Melanoma inhibitory activity protein 2 (Mia2), Mus musculus (entries 1 to 163 of 327)

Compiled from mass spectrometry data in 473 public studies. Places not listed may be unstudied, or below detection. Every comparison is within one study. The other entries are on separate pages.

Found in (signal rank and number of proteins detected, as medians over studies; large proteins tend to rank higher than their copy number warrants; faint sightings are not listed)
• colon epithelium (Mus musculus with Citrobacter rodentium)	#290 of 6300 (1 study)
• lacrimal gland	#160 of 1500 (1 study)
• sublingual gland	#390 of 3900 (1 study)
• B16 cells	#570 of 5600 (1 study)
• colon epithelial cells	#680 of 5800 (4 studies, 500 to 1400)
• Th17 cells	#700 of 6000 (1 study)
• hepatoma cells	#950 of 8600 (1 study)
• ML-1 cells	#900 of 7000 (1 study)
• submandibular gland	#730 of 3900 (1 study)
• fibroblasts	#1100 of 7900 (1 study)
• E0771 cells	#930 of 6000 (1 study)
• B16-F10 cells	#1100 of 7400 (1 study)
• gastric epithelial cells	#860 of 4400 (1 study)
• pancreas	#1100 of 7400 (2 studies, 1100 to 1200)
• mini-oocytes	#1100 of 6000 (1 study)
• lung fibroblasts	#1200 of 7100 (1 study)
• Th2 cells	#1200 of 7200 (2 studies, 900 to 1500)
• pancreatic islets	#1100 of 5900 (5 studies, 400 to 1500)
• MutuDC cells	#1200 of 6400 (1 study)
• small intestine epithelium	#1100 of 4900 (1 study)
• diaphragm	#1200 of 6100 (1 study)
• Paneth cells (Mus musculus with Salmonella enterica)	#1100 of 4600 (1 study)
• intestine	#1300 of 6000 (4 studies, 1300 to 1800)
• LLC cells	#1300 of 5500 (1 study)
• glomeruli	#1700 of 9700 (1 study)
• primary hepatocytes	#1200 of 4900 (2 studies, 740 to 1700)
• hepatocytes	#1100 of 3900 (5 studies, 350 to 1300)
• bone marrow inflammatory monocytes	#1500 of 6700 (1 study)
• skin fibroblasts	#1300 of 5400 (1 study)
• liver	#1300 of 4800 (84 studies, middle half 780 to 1500)
• Paneth cells	#1300 of 4600 (1 study)
• intestinal crypts	#1200 of 3800 (2 studies, 800 to 1600)
• KP-1 cells	#1200 of 3600 (1 study)
• naive CD4+ T cells	#1300 of 4200 (2 studies, 940 to 1600)
• embryo head	#1700 of 7400 (1 study)
• lymph node T cells	#1700 of 7000 (1 study)
• γδT17 cells	#1600 of 6100 (1 study)
• large intestine	#1700 of 7300 (1 study)
• Neuro-2a cells	#1700 of 6900 (3 studies, 1500 to 2000)
• forebrain	#1900 of 7600 (1 study)
• MIN6 cells	#1600 of 5600 (2 studies, 1100 to 2200)
• brain endothelial cells	#1500 of 4300 (5 studies, 1100 to 2700)
• femur	#1800 of 6200 (1 study)
• full-grown oocytes	#1300 of 3200 (2 studies, 1200 to 1300)
• B cells	#1800 of 6000 (3 studies, 1500 to 2500)
• gonadal adipose tissue	#1900 of 6400 (1 study)
• intestinal epithelial cells	#2000 of 7300 (1 study)
• liver sinusoidal endothelial cells	#1900 of 6500 (1 study)
• cerebral microvessels	#1100 of 2300 (1 study)
• heart left ventricle	#1600 of 4700 (2 studies, 1200 to 2100)
• peritoneal exudate cells	#1600 of 4700 (1 study)
• KPK cells	#1500 of 3700 (1 study)
• thymus	#2200 of 7800 (3 studies, 1800 to 3100)
• kidney tubules	#1900 of 6100 (2 studies, 1900 to 2000)
• urine	#1100 of 2000 (1 study)
• glomerulus	#1900 of 6100 (3 studies, 1900 to 2500)
• J774A.1 cells	#1900 of 5900 (1 study)
• oocytes	#1500 of 3600 (4 studies, 1300 to 1700)
• striatum	#2200 of 7800 (3 studies, 2100 to 4400)
• pancreatic epithelial cells	#1800 of 5400 (1 study)
• stomach	#2200 of 7700 (3 studies, 1500 to 3100)
• alveolar type 2 cells	#1600 of 3700 (1 study)
• sperm	#1700 of 4600 (2 studies, 1500 to 1900)
• spleen	#2100 of 7000 (10 studies, middle half 2000 to 3500)
• mast cells	#2100 of 6600 (1 study)
• activated B cells	#2300 of 7800 (2 studies)
• cytotoxic T cells	#2100 of 6600 (5 studies, 1900 to 2400)
• activated CD4+ T cells	#1800 of 4600 (2 studies, 1200 to 2400)
• bone marrow-derived macrophages	#2100 of 6200 (8 studies, middle half 1600 to 3200)
• pancreatic cancer cells	#2200 of 7100 (1 study)
• T cells	#2200 of 6800 (2 studies, 1700 to 2700)
• CD8+ T cells	#2200 of 6700 (11 studies, middle half 1300 to 3100)
• pelvis	#2100 of 6100 (1 study)
• late 1-cell embryo	#2000 of 5200 (2 studies, 1600 to 2300)
• spinal cord macrophages	#2500 of 8400 (1 study)
• 1-cell embryo	#1400 of 2500 (1 study)
• forearm bone	#2200 of 6400 (1 study)
• late 2-cell embryo	#2000 of 5200 (2 studies, 1800 to 2200)
• podocytes	#2000 of 5500 (2 studies, 1700 to 2300)
• peritoneal macrophages	#2300 of 6800 (1 study)
• morula	#1800 of 4300 (2 studies, 1400 to 2300)
• colon	#2200 of 6100 (6 studies, 1700 to 3000)
• proximal colon	#2200 of 5900 (1 study)
• primary neurons	#2700 of 9200 (1 study)
• splenic red pulp macrophages	#2200 of 6400 (1 study)
• Hoxb8-derived macrophages	#2000 of 5100 (2 studies, 1400 to 2600)
• LM3 cells	#2100 of 5800 (1 study)
• NIH-3T3 cells	#2200 of 6200 (4 studies, 1300 to 3100)
• jejunum	#2500 of 7600 (2 studies, 1900 to 3100)
• blood progenitor cells	#2600 of 8300 (1 study)
• BMA3.1A7 cells	#2100 of 5500 (1 study)
• natural killer cells	#2000 of 4600 (1 study)
• RIL-175 cells	#1300 of 1900 (1 study)
• thalamus	#2700 of 8800 (1 study)
• embryonic fibroblasts	#2400 of 6700 (15 studies, middle half 2000 to 3400)
• spermatocytes	#2400 of 7000 (1 study)
• MII oocytes	#2100 of 5200 (2 studies, 1700 to 2600)
• lung adenocarcinoma cells	#2200 of 5500 (1 study)
• embryo	#2200 of 5400 (2 studies, 1500 to 2800)
• cerebral cortex	#2400 of 6500 (6 studies, 1900 to 4300)
• aortic root	#1500 of 2400 (1 study)
• bone marrow-derived dendritic cells	#1700 of 3200 (1 study)
• liver endothelial cells	#1900 of 4100 (1 study)
• small intestine	#2300 of 6000 (2 studies, 1400 to 3300)
• AML cells	#2300 of 5600 (1 study)
• ileum	#2400 of 6100 (1 study)
• leukemia stem cells	#2400 of 6100 (2 studies, 1300 to 3500)
• testis	#2500 of 6600 (6 studies, 1700 to 3500)
• lung	#2400 of 5800 (15 studies, middle half 2100 to 3200)
• tenocytes	#2400 of 6200 (1 study)
• distal colon	#2400 of 6000 (1 study)
• forebrain excitatory neurons	#2100 of 4700 (1 study)
• spermatogonia	#2400 of 5900 (2 studies, 2200 to 2600)
• prostate	#1700 of 3100 (2 studies, 1700 to 1800)
• spleen B cells	#2400 of 5900 (2 studies, 2300 to 2600)
• colon (Mus musculus with Citrobacter rodentium)	#2200 of 4700 (1 study)
• ovary	#2600 of 6900 (2 studies, 1700 to 3500)
• kidney	#2400 of 5500 (20 studies, middle half 2100 to 2800)
• spinal cord neural stem cells	#2300 of 5400 (1 study)
• peritoneal mast cells	#2200 of 4700 (1 study)
• activated splenocytes	#2300 of 5000 (1 study)
• macrophages	#2400 of 5500 (2 studies, 2200 to 2600)
• blastocyst	#2200 of 4400 (3 studies, 1700 to 2400)
• alveolar macrophages	#2100 of 4000 (1 study)
• heart	#2200 of 4600 (15 studies, middle half 1800 to 3000)
• epididymal white adipose tissue	#2500 of 5500 (4 studies, 1600 to 3300)
• calvaria	#2200 of 4600 (1 study)
• blood basophils	#2000 of 3700 (1 study)
• pericytes	#2400 of 5000 (1 study)
• lens	#1900 of 3200 (1 study)
• round spermatids	#2600 of 6100 (2 studies, 2200 to 3100)
• intestinal organoids	#2500 of 5300 (2 studies, 1700 to 3200)
• subcutaneous adipose tissue	#3200 of 8700 (1 study)
• visceral adipose tissue	#3200 of 8700 (1 study)
• microglia	#2700 of 6300 (7 studies, 1600 to 3900)
• anterior presomitic mesoderm	#3000 of 7500 (1 study)
• bEnd.3 cells	#2500 of 5300 (2 studies, 2500 to 2600)
• glomerular endothelial cells	#2200 of 4000 (1 study)
• quadriceps muscle	#2300 of 4200 (2 studies, 2100 to 2400)
• somites	#3000 of 7500 (1 study)
• CD4+ T cells	#3000 of 7100 (5 studies, 1500 to 4100)
• dorsal root ganglion	#3200 of 7900 (3 studies, 1200 to 3400)
• Hoxb8-derived neutrophils	#2300 of 3900 (1 study)
• small cell lung cancer cells	#2700 of 5700 (1 study)
• retina	#2900 of 6100 (5 studies, 1800 to 3000)
• gastrocnemius muscle	#2400 of 4100 (3 studies, 2100 to 2900)
• GT1-7 cells	#2400 of 4200 (1 study)
• cerebellum	#3000 of 6700 (4 studies, 2000 to 4000)
• osteoclasts	#2200 of 3400 (1 study)
• muscle-tendon junction	#2200 of 3400 (1 study)
• embryonic stem cells	#2800 of 5600 (17 studies, middle half 2400 to 3100)
• BV-2 cells	#2900 of 6200 (3 studies, 2400 to 4400)
• 3T3-L1 adipocytes	#2000 of 3000 (1 study)
• muscle	#2200 of 3500 (2 studies, 2000 to 2400)
• tendon	#2200 of 3600 (1 study)
• gastruloids	#2600 of 5000 (1 study)
• cortical neurons	#3000 of 6500 (4 studies, 1600 to 4100)
• head	#2800 of 5800 (1 study)
• preosteoclasts	#2800 of 5600 (1 study)
• Ba/F3 cells	#2700 of 5300 (2 studies, 2300 to 3200)
• posterior presomitic mesoderm	#3200 of 7400 (1 study)
• mesangial cells	#2200 of 3500 (1 study)
• spinal cord stem cell cultures	#2700 of 4900 (1 study)